Title: Pentadecanoic acid

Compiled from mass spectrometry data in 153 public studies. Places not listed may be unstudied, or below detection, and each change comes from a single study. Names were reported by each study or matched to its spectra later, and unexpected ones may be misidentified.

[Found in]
blood plasma (Homo sapiens)	22 studies
blood serum (Mus musculus)	13 studies
feces (Homo sapiens)	10 studies
blood serum (Homo sapiens)	9 studies
blood plasma (Mus musculus)	7 studies
feces (Mus musculus)	6 studies
cecal contents (Mus musculus)	5 studies
skeletal muscle (Bos taurus)	3 studies
liver (Mus musculus)	3 studies
bone marrow-derived macrophages (Mus musculus)	3 studies
feces (microbial community with Homo sapiens)	3 studies
cerebrospinal fluid (Homo sapiens)	2 studies
PC-3 cells (Homo sapiens)	2 studies
liver (Homo sapiens)	2 studies
red blood cells (Homo sapiens)	2 studies
lung (Mus musculus)	2 studies
kidney (Mus musculus)	2 studies
skeletal muscle (Mus musculus)	2 studies
heart (Mus musculus)	2 studies
cecum (Mus musculus)	2 studies
colon contents (Mus musculus)	2 studies
liver (Rattus norvegicus)	2 studies
cultured cells (Acinetobacter johnsonii)	1 study
cultured cells (Acinetobacter radioresistens)	1 study
cultured cells (Auxenochlorella protothecoides)	1 study
blood serum (Bos indicus)	1 study
blood plasma (Bos taurus)	1 study
uterine fluid (Bos taurus)	1 study
whole animal (Caenorhabditis elegans)	1 study
duodenum (Canis lupus familiaris)	1 study
ileum (Canis lupus familiaris)	1 study
colon (Canis lupus familiaris)	1 study
rectum (Canis lupus familiaris)	1 study
MDCK cells (Canis lupus familiaris)	1 study
whole larvae (Centroptilum triangulifer)	1 study
cultured cells (Chlamydomonas reinhardtii)	1 study
mother bulb (Corydalis yanhusuo)	1 study
son bulb (Corydalis yanhusuo)	1 study
larva (Danio rerio)	1 study
head (Drosophila melanogaster)	1 study
cultured cells (Eggerthella lenta)	1 study
fruit (Eriobotrya japonica)	1 study
cultured cells (Escherichia coli)	1 study
feces (Felis catus)	1 study
cultured cells (Fusobacterium nucleatum)	1 study
breast (Homo sapiens)	1 study
MDA-MB-468 cells (Homo sapiens)	1 study
scalp (Homo sapiens)	1 study
armpit skin surface (Homo sapiens)	1 study
saliva (Homo sapiens)	1 study
urine (Homo sapiens)	1 study
K562 cells (Homo sapiens)	1 study
feces (Homo sapiens with microbial community)	1 study
fibroblasts (Homo sapiens)	1 study
thyroid (Homo sapiens)	1 study
hPSC-derived Schwann cells (Homo sapiens)	1 study
fallopian tube epithelial cells (Homo sapiens)	1 study
ovarian cancer cells (Homo sapiens)	1 study
cerebellum (Homo sapiens)	1 study
inferior temporal gyrus (Homo sapiens)	1 study
colorectal cancer cells (Homo sapiens)	1 study
HEK293 cells (Homo sapiens)	1 study
red blood cells (Homo sapiens with Babesia divergens)	1 study
clear cell renal cell carcinoma (Homo sapiens)	1 study
kidney (Homo sapiens)	1 study
MDA-MB-231 cells (Homo sapiens)	1 study
juvenile whole animal (Metacarcinus magister)	1 study
whole animal (Metacarcinus magister)	1 study
RAW264.7 cells (Mus musculus)	1 study
bone marrow (Mus musculus)	1 study
intestine (Mus musculus)	1 study
hindbrain (Mus musculus)	1 study
cecal contents (Mus musculus with Clostridioides difficile)	1 study
soft tissue sarcoma (Mus musculus)	1 study
cecal contents (Mus musculus with Bacteroides thetaiotaomicron with Clostridium sporogenes with Escherichia coli)	1 study
cecal contents (Mus musculus with Bacteroides thetaiotaomicron with Clostridium sporogenes with Escherichia coli with Clostridioides difficile)	1 study
cecal contents (Mus musculus with Bacteroides thetaiotaomicron with Collinsella aerofaciens with Eubacterium rectale with Parabacteroides distasonis with Edwardsiella tarda)	1 study
cecal contents (Mus musculus with Bacteroides thetaiotaomicron with Collinsella aerofaciens with Eubacterium rectale with Parabacteroides distasonis with Edwardsiella tarda with Clostridium sporogenes)	1 study
cecal contents (Mus musculus with Bacteroides thetaiotaomicron)	1 study
feces (Mus musculus with Bacteroides thetaiotaomicron with Collinsella aerofaciens with Eubacterium rectale with Parabacteroides distasonis with Edwardsiella tarda)	1 study
feces (Mus musculus with Bacteroides thetaiotaomicron with Collinsella aerofaciens with Eubacterium rectale with Parabacteroides distasonis with Edwardsiella tarda with Clostridium sporogenes)	1 study
feces (Mus musculus with Bacteroides thetaiotaomicron)	1 study
feces (Mus musculus with Clostridium sporogenes)	1 study
cecal contents (Mus musculus with Clostridium sporogenes)	1 study
cecal contents (Mus musculus with Citrobacter portucalensis)	1 study
feces (Mus musculus with Anaerostipes sp.)	1 study
feces (Mus musculus with Citrobacter portucalensis)	1 study
blood serum (Mus musculus with Bacteroides thetaiotaomicron)	1 study
blood serum (Mus musculus with Clostridium sporogenes)	1 study
blood serum (Mus musculus with Citrobacter portucalensis)	1 study
urine (Mus musculus with Bacteroides thetaiotaomicron)	1 study
urine (Mus musculus with Clostridium sporogenes)	1 study
brain (Mus musculus)	1 study
blood plasma (Mus musculus with Plasmodium chabaudi)	1 study
cecum (Mus musculus with Escherichia coli)	1 study
cultured kidney cells (Mus musculus)	1 study
blood (Mus musculus)	1 study
colon mucosa (Mus musculus)	1 study
cortex (Mus musculus)	1 study
hippocampus (Mus musculus)	1 study
stomach contents (Mus musculus)	1 study
proximal small intestine contents (Mus musculus)	1 study
mid small intestine contents (Mus musculus)	1 study
distal small intestine contents (Mus musculus)	1 study
cecal contents (Mus musculus with Tritrichomonas musculis)	1 study
cecum (Mus musculus with Tritrichomonas musculis)	1 study
blood serum (Mus musculus with Tritrichomonas musculis)	1 study
feces (Mus musculus with Limosilactobacillus reuteri)	1 study
gastrocnemius muscle (Mus musculus)	1 study
colon (Mus musculus)	1 study
whole plant (Oryza sativa)	1 study
rumen fluid (Ovis aries)	1 study
leaf (Panicum maximum)	1 study
fruit (Prunus armeniaca)	1 study
brain (Rattus norvegicus)	1 study
duodenum (Rattus norvegicus)	1 study
ileum (Rattus norvegicus)	1 study
right ventricle (Rattus norvegicus)	1 study
cerebral cortex (Rattus norvegicus)	1 study
blood plasma (Rattus norvegicus)	1 study
cultured cells (Saccharomyces cerevisiae)	1 study
cultured cells (Salmonella enterica)	1 study
cultured cells (Staphylococcus aureus)	1 study
cultured cells (Streptococcus gordonii)	1 study
cultured cells (Streptococcus mutans)	1 study
cultured cells (Streptococcus oralis)	1 study
feces (Sus scrofa)	1 study
feces (Sus scrofa with Escherichia coli)	1 study
cultured cells (Synechococcus elongatus)	1 study
cultured cells (Toxoplasma gondii)	1 study
cultured cells (Trypanosoma brucei brucei)	1 study
feces (microbial community with Canis lupus familiaris)	1 study
stool culture (microbial community)	1 study

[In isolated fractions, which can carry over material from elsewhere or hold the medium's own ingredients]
skeletal muscle, mitochondrial matrix (Mus musculus)	2 studies
skeletal muscle, extramitochondrial buffer (Mus musculus)	2 studies
cultured cells, culture medium (Acinetobacter johnsonii)	1 study
cultured cells, culture medium (Acinetobacter radioresistens)	1 study
cultured cells, culture medium (Escherichia coli)	1 study
erythrocyte culture medium, culture medium (Homo sapiens)	1 study
erythrocyte culture medium, culture medium (Homo sapiens with Babesia divergens)	1 study
frontal cortex, extracellular vesicles (Homo sapiens)	1 study
skeletal muscle, mitochondria (Mus musculus)	1 study
brain, tissue homogenate supernatant (Mus musculus with Staphylococcus aureus)	1 study
galea, tissue homogenate supernatant (Mus musculus with Staphylococcus aureus)	1 study
periprosthetic tissue, tissue homogenate supernatant (Mus musculus with Staphylococcus aureus)	1 study
reactor water, culture medium (microbial community)	1 study

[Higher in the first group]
serum of male student race-walking athletes | immediately after race walk vs before race walk | 1.7-fold (n=19)
bone marrow-derived macrophages from mice | LPS + IFN-gamma (18 h) vs untreated, in Hif1a knockout cells | 1.7-fold (n=4)
bone marrow-derived macrophages from mice, cultured with L929-conditioned medium | LPS priming and ATP stimulation vs untreated | 5.9-fold (n=4)
cecal contents of adult male Swiss Webster mice | Bacteroides thetaiotaomicron mono-colonization vs germ-free | 9.8-fold (n=4)
cecal contents of adult male Swiss Webster mice | five-member bacterial community vs germ-free | 26-fold (n=5)
cecal contents of adult male Swiss Webster mice | six-member bacterial community vs germ-free | 17-fold (n=5)
cecal contents of adult male Swiss Webster mice | conventional microbiota vs germ-free | 46-fold (n=3)
cecal contents of male 129S6 mice fed a high-fat diet vs cecal contents of male C57BL/6J mice fed a high-fat diet | 129S6 vs C57BL/6J | 2.9-fold (n=6)
Streptococcus gordonii DL1 cells grown in chemically defined medium with 0.2% glucose | 5% D-tagatose vs no D-tagatose, both with 0.2% glucose | 1.8-fold (n=4)
anaerobic liquid cultures of Fusobacterium nucleatum (cells and medium) | 48 h vs 6 h of growth in Mega medium | 1.8-fold (n=3)
feces of adult male Swiss Webster mice | Bacteroides thetaiotaomicron mono-colonization vs germ-free | 6-fold (n=4)
feces of adult male Swiss Webster mice | conventional microbiota vs germ-free | 14-fold (n=3)
feces of children | 30 months vs 14 months of age | 1.8-fold (n=146)
feces of 8-week-old male C57BL/6 mice | DSS plus GOS and L. reuteri vs DSS alone | 2.9-fold (n=6)
Schwann cells derived from human pluripotent stem cells | 30 mM glucose vs 5 mM glucose | 3.2-fold (n=4)
human K562 cells | 1000 nM methotrexate (24 h) vs vehicle | 1.9-fold (n=10)
thioglycollate-elicited peritoneal macrophages of male mice | high cholesterol/high fat diet vs normal diet, both wild type | 4.2-fold (n=9)
thioglycollate-elicited peritoneal macrophages of male mice | high cholesterol/high fat diet vs normal diet, both Ldlr knockout | 5.3-fold (n=9)
thioglycollate-elicited peritoneal macrophages of male mice | Ldlr knockout vs wild type, both on high cholesterol/high fat diet | 1.6-fold (n=9)
cooked pectoralis profundus muscle of Black Angus cattle | pasture-finished vs grain-finished | 2.7-fold (n=18)

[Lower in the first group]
blood plasma of healthy adults with overweight or obesity | low-dose glucagon infusion 4 h vs before infusion | 1.6-fold (n=11)
blood plasma of healthy adult volunteers | vegan diet vs omnivore diet, day 5 | 1.5-fold (n=9)
luminal contents of the cecum of C57BL/6 mice | amoxicillin vs vehicle | 2-fold (n=6)
cells of Staphylococcus aureus hVISA strain MM66 | VISA mutant 2 vs parent strain MM66 | 1.9-fold (n=3)
cells of Staphylococcus aureus hVISA strain MM66 | VISA mutant 3 vs parent strain MM66 | 2.9-fold (n=3)
feces of healthy adult domestic shorthair cats | clindamycin with synbiotic (days 26-28) vs baseline | 1.9-fold (n=8)
feces of healthy adult domestic shorthair research cats | clindamycin with synbiotic (end of 21-day treatment) vs baseline | 5.6-fold (n=7)
stool of healthy adult volunteers | vegan diet vs omnivore diet | 1.7-fold (n=8)
feces of adult male Swiss Webster mice | Clostridium sporogenes mono-colonization vs germ-free | 1.8-fold (n=4)
human feces | Crohn's disease vs healthy controls | 1.5-fold (n=27)
feces of 8-week-old male C57BL/6 mice | 3% DSS vs PBS control | 2-fold (n=6)
periprosthetic tissue homogenate supernatant from C57BL/6J mice with S. aureus prosthetic joint infection | day 14 vs day 3 post-infection | 1.7-fold (n=5)

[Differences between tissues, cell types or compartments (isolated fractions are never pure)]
Mus musculus tissue homogenate supernatant | galea vs brain, day 3 post-infection | 2.7-fold higher (n=5)